## Mrpl18 (Large ribosomal subunit protein uL18m) in Mus musculus

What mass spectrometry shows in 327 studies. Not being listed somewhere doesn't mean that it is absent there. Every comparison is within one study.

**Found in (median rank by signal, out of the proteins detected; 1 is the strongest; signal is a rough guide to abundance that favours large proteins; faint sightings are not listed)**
• lung adenocarcinoma cells	rank 440 of 5500 (1 study)
• MIN6 cells	rank 630 of 8300 (1 study)
• spinal cord stem cell cultures	rank 1100 of 7700 (1 study)
• intestinal epithelial cells	rank 1400 of 7300 (1 study)
• hepatoma cells	rank 1500 of 8600 (1 study)
• kidney tubules	rank 1300 of 6100 (2 studies)
• small cell lung cancer cells	rank 1400 of 5700 (1 study)
• right ventricle	rank 1300 of 4900 (3 studies, 1100 to 2100)
• brown adipose tissue	rank 1400 of 5300 (6 studies, 1100 to 2000)
• pluripotent stem cells	rank 1600 of 7000 (1 study)
• Neuro-2a cells	rank 1700 of 6900 (3 studies, 830 to 2200)
• left ventricle	rank 1400 of 4900 (4 studies, 1200 to 1900)
• GT1-7 cells	rank 1400 of 4200 (1 study)
• intestinal crypts	rank 1400 of 4100 (1 study)
• cardiac outflow tract	rank 1700 of 6200 (1 study)
• C2C12 myotubes	rank 1600 of 5300 (2 studies, 780 to 2500)
• neuroblastoma tumor	rank 2100 of 8200 (2 studies, 1900 to 2300)
• Hepa 1-6 cells	rank 1800 of 6100 (2 studies, 1000 to 2600)
• hematopoietic progenitor cells	rank 2000 of 6600 (1 study)
• adipose tissue	rank 2000 of 6500 (1 study)
• small intestine	rank 1900 of 6000 (2 studies, 1700 to 2200)
• immortalized bone marrow-derived macrophages	rank 2000 of 6300 (1 study)
• small intestine epithelium	rank 1600 of 4200 (2 studies, 1100 to 2200)
• colon	rank 2200 of 7500 (5 studies, 1700 to 3600)
• splenic red pulp macrophages	rank 2000 of 6400 (1 study)
• left atrium	rank 1900 of 5300 (2 studies, 1100 to 2600)
• CGR8 cells	rank 2000 of 6000 (1 study)
• large intestine	rank 2200 of 7300 (1 study)
• blastocyst	rank 1900 of 5200 (2 studies, 1600 to 2200)
• pancreatic cancer organoids	rank 1900 of 5100 (1 study)
• J774A.1 cells	rank 2000 of 5900 (1 study)
• skeletal muscle fibers	rank 1100 of 1800 (1 study)
• activated CD4+ T cells	rank 1800 of 4600 (2 studies, 1800 to 1900)
• AML12 cells	rank 2000 of 5600 (2 studies, 1700 to 2300)
• thymus	rank 2400 of 7800 (3 studies, 2000 to 3400)
• right atrium	rank 2000 of 5500 (2 studies, 1000 to 3000)
• soleus muscle	rank 1900 of 4900 (4 studies, 1700 to 2500)
• heart	rank 1800 of 4500 (21 studies, middle half 1500 to 2300)
• C2C12 cells	rank 2200 of 6100 (2 studies, 1600 to 2700)
• intestinal organoids	rank 2100 of 5300 (2 studies, 1600 to 2500)
• kidney	rank 2200 of 5900 (16 studies, middle half 1900 to 2400)
• spinal cord neural stem cells	rank 2100 of 5400 (1 study)
• blood progenitor cells	rank 2600 of 8300 (1 study)
• osteoclasts	rank 1700 of 3500 (1 study)
• BV-2 cells	rank 2400 of 7100 (2 studies, 1900 to 3000)
• embryonic stem cells	rank 2200 of 5900 (12 studies, middle half 1700 to 2700)
• cardiomyocytes	rank 1800 of 3900 (2 studies, 920 to 2700)
• pancreatic epithelial cells	rank 2100 of 5400 (1 study)
• mIMCD-3 cells	rank 2200 of 5100 (2 studies, 1100 to 3200)
• primary neurons	rank 3000 of 9200 (1 study)
• heart left ventricle	rank 2200 of 5000 (3 studies, 2000 to 3200)
• tibialis anterior muscle	rank 1800 of 3000 (1 study)
• hepatocytes	rank 2000 of 3900 (5 studies, 1100 to 4700)
• jejunum	rank 2400 of 5400 (3 studies, 1800 to 3200)
• NIH-3T3 cells	rank 2700 of 6800 (3 studies, 1500 to 4600)
• macrophages	rank 2400 of 5500 (2 studies, 2200 to 2500)
• liver	rank 2400 of 5400 (49 studies, middle half 2000 to 2800)
• primary hepatocytes	rank 2400 of 4900 (2 studies, 2300 to 2500)
• IMG microglial cells	rank 3000 of 7700 (2 studies, 2900 to 3100)
• RAW264.7 cells	rank 2500 of 5300 (3 studies, 2000 to 2500)
• pancreas	rank 3000 of 7400 (2 studies, 2500 to 3400)
• Hoxb8-FL cells	rank 1800 of 2600 (1 study)
• BMA3.1A7 cells	rank 2600 of 5500 (1 study)
• primary myoblasts	rank 2500 of 5000 (2 studies, 2300 to 2600)
• muscle-tendon junction	rank 2000 of 3400 (1 study)
• stomach	rank 3100 of 7700 (3 studies, 2200 to 3600)
• skeletal muscle	rank 2100 of 3700 (7 studies, 1800 to 3100)
• pancreatic islets	rank 3000 of 7200 (2 studies, 2500 to 3600)
• MEF cells	rank 2600 of 5100 (1 study)
• spleen	rank 3200 of 8100 (7 studies, 2000 to 4900)
• gonadal adipose tissue	rank 2900 of 6400 (1 study)
• quadriceps muscle	rank 2500 of 4700 (2 studies, 1600 to 3300)
• CD8+ T cells	rank 3000 of 6800 (10 studies, middle half 2600 to 3400)
• embryonic fibroblasts	rank 3000 of 6600 (14 studies, middle half 2700 to 4000)
• N9 microglia	rank 2900 of 6300 (1 study)
• gastrocnemius muscle	rank 2500 of 4700 (2 studies, 1800 to 3300)
• tenocytes	rank 2900 of 6200 (1 study)
• NSC-34 cells	rank 3000 of 6300 (1 study)
• ovary	rank 3100 of 6900 (2 studies, 2600 to 3600)
• hippocampus	rank 2900 of 5700 (10 studies, middle half 2500 to 3700)
• intestine	rank 3400 of 7800 (2 studies, 2900 to 3900)
• gastric epithelial cells	rank 2500 of 4400 (1 study)
• pancreatic cancer cells	rank 3300 of 7100 (1 study)
• midbrain	rank 2800 of 5100 (1 study)
• spinal cord macrophages	rank 3600 of 8400 (1 study)
• glomerulus	rank 3100 of 6200 (4 studies, 2200 to 3300)
• cytotoxic T cells	rank 3200 of 6600 (5 studies, 3000 to 4200)
• blood myeloid cells	rank 3100 of 6000 (1 study)
• subcutaneous adipose tissue	rank 3700 of 8700 (1 study)
• CD4+ T cells	rank 3400 of 7100 (5 studies, 2200 to 4900)
• reprogrammed hepatocytes	rank 2500 of 3800 (1 study)
• astrocytes	rank 3200 of 6200 (1 study)
• T cells	rank 3300 of 6800 (2 studies, 3100 to 3600)
• peritoneal macrophages	rank 3400 of 6800 (1 study)
• MutuDC cells	rank 3300 of 6400 (1 study)
• subcutaneous white adipose tissue	rank 3400 of 7100 (2 studies, 3200 to 3700)
• dorsal root ganglion	rank 3900 of 8800 (2 studies, 3400 to 4400)
• kidney medullary cells	rank 2700 of 4200 (1 study)
• anterior presomitic mesoderm	rank 3700 of 7800 (1 study)
• striatum	rank 3100 of 5400 (2 studies, 2900 to 3300)
• bone marrow-derived macrophages	rank 3300 of 6200 (5 studies, 2200 to 4200)
• cortical neurons	rank 3400 of 6500 (4 studies, 2900 to 5300)
• Paneth cells	rank 2900 of 4600 (1 study)
• visceral adipose tissue	rank 4000 of 8700 (1 study)
• cerebellum	rank 3500 of 6500 (4 studies, 2500 to 3800)
• peritoneal mast cells	rank 3000 of 4700 (1 study)
• posterior presomitic mesoderm	rank 3800 of 7800 (1 study)
• colon epithelial cells	rank 3600 of 6800 (3 studies, 2100 to 5000)
• naive CD4+ T cells	rank 2900 of 4500 (1 study)
• peritoneal exudate cells	rank 3000 of 4700 (1 study)
• cancer-associated fibroblasts	rank 3300 of 5500 (1 study)
• brain	rank 3800 of 7200 (12 studies, middle half 2800 to 4700)
• fibroblasts	rank 3600 of 6400 (2 studies, 3200 to 3900)
• activated B cells	rank 4000 of 7800 (2 studies, 3700 to 4300)
• gonadal white adipocytes	rank 4000 of 7600 (1 study)
• aorta	rank 3200 of 4800 (1 study)
• γδT17 cells	rank 3600 of 6100 (1 study)
• iKras PDAC cells	rank 3300 of 5100 (1 study)
• Ba/F3 cells	rank 3200 of 4900 (1 study)
• lung fibroblasts	rank 3900 of 7100 (1 study)
• proximal colon	rank 3600 of 5900 (1 study)
• Paneth cells (Mus musculus with Salmonella enterica)	rank 3200 of 4600 (1 study)
• forebrain excitatory neurons	rank 3200 of 4700 (1 study)
• hypothalamus	rank 3900 of 6700 (4 studies, 3500 to 4900)
• activated splenocytes	rank 3400 of 5000 (1 study)
• cortical neurons (Mus musculus with West Nile virus)	rank 3300 of 4800 (1 study)
• hippocampal neurons	rank 4100 of 7300 (2 studies, 2900 to 5300)
• immortalized macrophages	rank 3400 of 4900 (1 study)
• B16-F10 cells	rank 4200 of 7400 (1 study)
• microglia	rank 4000 of 6800 (4 studies, 3500 to 4500)
• ileum	rank 3800 of 6100 (1 study)
• distal colon	rank 3800 of 6000 (1 study)
• lung tumor	rank 3700 of 5500 (1 study)
• cerebral cortex	rank 4100 of 7000 (3 studies, 2500 to 5300)
• bone marrow	rank 4400 of 7600 (2 studies, 3400 to 5300)
• LLC cells	rank 3700 of 5500 (1 study)
• forearm bone	rank 4000 of 6400 (1 study)
• bone marrow inflammatory monocytes	rank 4200 of 6700 (1 study)
• femur	rank 4100 of 6200 (1 study)
• diaphragm	rank 4100 of 6100 (1 study)
• testis	rank 4800 of 8400 (3 studies, 3300 to 7200)
• LM3 cells	rank 4000 of 5800 (1 study)
• glomeruli	rank 5300 of 9700 (1 study)
• pelvis	rank 4200 of 6100 (1 study)
• cortical astrocytes	rank 4400 of 6500 (1 study)
• B cells	rank 4500 of 6800 (2 studies, 3900 to 5200)
• cultured microglia	rank 4600 of 7000 (1 study)
• mast cells	rank 4600 of 6600 (1 study)
• lymph node T cells	rank 4800 of 7000 (1 study)
• somites	rank 5000 of 7500 (1 study)
• forebrain	rank 5100 of 7600 (1 study)
• retina	rank 5100 of 7500 (2 studies, 4900 to 5300)
• kidney glomerulus	rank 5600 of 8800 (1 study)
• embryo head	rank 5100 of 7400 (1 study)
• lung	rank 5700 of 8800 (4 studies, 5100 to 6600)
• thalamus	rank 6000 of 8800 (1 study)

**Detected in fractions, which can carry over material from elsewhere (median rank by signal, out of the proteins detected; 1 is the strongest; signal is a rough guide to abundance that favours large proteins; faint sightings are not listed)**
• heart, mitochondria	rank 360 of 3000 (1 study)
• small intestinal epithelial cells, membranes	rank 980 of 6400 (1 study)
• liver, mitochondria	rank 600 of 2000 (1 study)
• mesothelial cells, membranes	rank 1100 of 6000 (1 study)
• hepatic stellate cells, membranes	rank 1000 of 3900 (1 study)
• brown adipocytes, mitochondria	rank 950 of 3200 (1 study)
• GT1-7 cells, mitochondria	rank 1000 of 3400 (1 study)
• stem cells, chromatin	rank 1200 of 4300 (1 study)
• embryonic stem cells, nucleus	rank 1700 of 6700 (1 study)
• C2C12 cells, cytoplasm	rank 1800 of 6900 (1 study)
• hippocampus, synaptosomes	rank 2300 of 8100 (1 study)
• bone marrow, membranes	rank 2500 of 8900 (1 study)

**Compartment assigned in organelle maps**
• mitochondrion	liver, E14TG2a cells, RAW264.7 cells

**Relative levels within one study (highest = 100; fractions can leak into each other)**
• left ventricle 100, right ventricle 84, left atrium 47, right atrium 38
• kidney 100, thymus 38, lung 33, spleen 24
• blastocyst 100, late 1-cell embryo 35, morula 35, 8-cell embryo 34, down to MII oocytes 24
• BV-2 cells 100, microglia 19, cultured microglia 9
• heart 100, small intestine 78, kidney 68, liver 56, down to lung 11
• dorsal spinal cord 100, sciatic nerve 66, dorsal root ganglion 32, paw skin 19
• fractions of 4T1 cells: motile vesicles 100, blebbisomes 61, 2800 g pellet 35, large extracellular vesicles 7, down to small extracellular vesicles 1

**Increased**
• 8-cell embryo vs 4-cell embryo [mouse oocytes and preimplantation embryos]: quantified only in 8-cell (n=3)
• activated vs naive [primary B cells from mouse lymph nodes]: 2.6-fold (n=3)
• LPS and IL-4 (24 h) vs naive [CD19+ B cells sorted from lymph nodes of adult C57BL/6 mice]: 2-fold (n=3)
• anti-CD40 (40 h) vs naive [B cells purified from lymph nodes of adult C57BL/6 mice]: 1.7-fold (n=3)
• anti-CD40 + IL-4 (40 h) vs naive [B cells purified from lymph nodes of adult C57BL/6 mice]: 1.9-fold (n=3)
• anti-IgM (40 h) vs naive [B cells purified from lymph nodes of adult C57BL/6 mice]: 2.5-fold (n=3)
• anti-IgM + anti-CD40 (40 h) vs naive [B cells purified from lymph nodes of adult C57BL/6 mice]: 2.6-fold (n=3); this study has 2 more such comparisons
• voluntary wheel running vs sedentary, female mice at ZT4 [biceps femoris muscle of young mice]: 1.8-fold (n=3)
• CYLD-deficient vs wild-type, day 3 of reprogramming [mouse embryonic fibroblasts and early iPSC colonies during reprogramming with Yamanaka factors]: 1.7-fold (n=3)
• Lonp1 siRNA knockdown (48 h) vs non-targeting siRNA [immortalized mouse embryonic fibroblasts]: quantified only in LONP1 KD (n=3)
• Clpp knockout plus Lonp1 knockdown vs control [immortalized mouse embryonic fibroblasts]: quantified only in CLPP KO + LONP1 KD (n=3)
• CLPP siRNA vs non-targeting control siRNA [mouse embryonic fibroblasts]: 1.5-fold (n=4)
• CHIR99021 only (PD0325901 withdrawn) for 1 day vs 2iL [mouse E14Tg2a embryonic stem cells]: quantified only in CHIR only d1 (n=3)
• COX10 knockout vs wild type [gastrocnemius muscle of adult male mice]: 3.2-fold (n=3)
• 120 h vs 0 h [mouse embryonic stem cell-derived gastruloids]: 1.5-fold (n=3)
• cardiac-specific Cox10 knockout vs wild type [heart of young mice]: 1.6-fold (n=5)
• Lrpprc knockout vs control [Percoll-purified mitochondria from hearts of mice]: 1.6-fold (n=3)
• 24 h 2D culture of primary hepatocytes vs whole liver [primary hepatocytes isolated from liver of adult male C57BL/6NTac mice and 2D-cultured vs liver of adult male C57BL/6NTac mice]: 2.1-fold (n=8)
• cold (5 °C) vs thermoneutral (30 °C), 3 weeks [subcutaneous white adipose tissue of male C57BL/6J mice]: 2.7-fold (n=5)

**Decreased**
• MYCi361 vs untreated, both activated [primary B cells from mouse lymph nodes]: 1.6-fold (n=3)
• sorafenib vs DMSO [C2C12 mouse myotubes]: 2.3-fold (n=3)
• FOXK1 overexpression vs empty vector, both activated with CD3/CD28 for 48 h [primary CD4+ T cells from mice transduced with a Foxk1 vector vs primary CD4+ T cells from mice transduced with an empty vector]: 1.9-fold (n=4)
• Usp30 knockout vs wild type, IL-2 maintained [in vitro activated cytotoxic T lymphocytes from mouse, maintained in IL-2]: 2.9-fold (n=4)
• Usp30 knockout vs wild type, both restimulated with anti-CD3 for 4.5 h [in vitro activated cytotoxic T lymphocytes from mouse, maintained in IL-2]: 2.7-fold (n=4)
• Usp30 knockout vs wild type, both restimulated with anti-CD3 for 4.5 h plus cycloheximide [in vitro activated cytotoxic T lymphocytes from mouse, maintained in IL-2]: 3-fold (n=4)
• CLPP siRNA vs control, both treated with 1.5 mM IMT for 48 h [mouse embryonic fibroblasts]: 2-fold (n=4)
• medium from Atg7 knockout adipocytes vs medium from wild type adipocytes, both on high-fat diet [medium conditioned for 24 h by gonadal white adipose tissue adipocytes from high-fat-diet-fed mice]: 2-fold (n=4)
• Ssbp1 knockout vs control [ultrapure mitochondria isolated from hearts of 17-week-old mice]: 2.3-fold (n=5)
• heterozygous Chchd10 mutant knock-in vs wild type [heart tissue of mice]: 1.4-fold (n=4)
• Polrmt knockout vs control [Percoll-purified mitochondria from hearts of mice]: quantified only in Polrmt control (n=9)
• Twnk knockout vs control [Percoll-purified mitochondria from hearts of mice]: quantified only in Twnk control (n=3)
• Rbm20 R636Q knock-in vs wild type [NP-40 soluble fraction of left ventricles of 14-17 week old mice]: 1.3-fold (n=6)
• Pam3CSK4 priming then transfected lipid IVa vs untreated [immortalized bone-marrow-derived macrophages from mice]: 3.5-fold (n=3)
• DEN-induced tumor vs nontumor tissue of DEN-treated mice [mitochondria isolated from liver of adult C3H/HeJ mice]: 1.7-fold (n=9)
• IMT vs vehicle, both on a chow diet [liver tissue of adult male C57BL/6N mice on a chow diet]: 4.1-fold (n=3)
• IMT vs vehicle, both on a high-fat diet [liver tissue of adult male C57BL/6N mice on a high-fat diet]: 4.9-fold (n=3)
• IMT vs vehicle, both on a chow diet [ultrapure mitochondria isolated from liver of adult male C57BL/6N mice on a chow diet]: 5.5-fold (n=3)
• IMT vs vehicle, both on a high-fat diet [ultrapure mitochondria isolated from liver of adult male C57BL/6N mice on a high-fat diet]: 5.5-fold (n=3)
• valinomycin vs vehicle [mouse NIH-3T3 fibroblasts]: 1.9-fold (n=3)
• valinomycin with oleic acid vs valinomycin alone [mouse NIH-3T3 fibroblasts]: quantified only in Valinomycin (n=3)
• postnatal day 15 vs day 10 [oocytes isolated from mouse ovaries]: 2.5-fold (n=6)
• CAG-TFAM overexpression vs control [skeletal muscle of C57BL/6N mice]: 2.6-fold (n=4)
• 4 weeks vs 1 week of age [spleen of C57BL/6J mice]: 1.5-fold (n=10)

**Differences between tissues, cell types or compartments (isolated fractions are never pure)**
• MoVes vs small EVs [extracellular vesicles from mouse 4T1 breast cancer cells]: 160-fold higher (n=3)
• MoVes vs large EVs [extracellular vesicles from mouse 4T1 breast cancer cells]: 13-fold higher (n=3)
• dorsal spinal cord vs dorsal root ganglia [Mus musculus]: 3.2-fold higher (n=6)
• kidney vs brain [Mus musculus]: 1.5-fold higher (n=2)
• left atrium vs left ventricle [heart tissue of mice]: 1.9-fold lower (n=3)
• liver vs brain [Mus musculus]: 1.5-fold higher (n=2)
• lung vs kidney [Mus musculus]: 3.3-fold lower (n=3)
• right atrium vs right ventricle [heart tissue of mice]: 2.1-fold lower (n=3)
• epithelial cell-enriched fraction vs whole jejunum tissue [Mus musculus]: 1.6-fold higher (n=9)